## mak-2 – Mitogen-activated protein kinase in Neurospora crassa

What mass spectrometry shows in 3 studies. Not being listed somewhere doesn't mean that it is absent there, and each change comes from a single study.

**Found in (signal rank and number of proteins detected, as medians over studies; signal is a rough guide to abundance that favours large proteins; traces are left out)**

• mycelium  no. 560 of 3600 (1 study)
• conidia  no. 680 of 3600 (1 study)
• cultured cells  no. 710 of 3200 (2 studies, 600 to 820)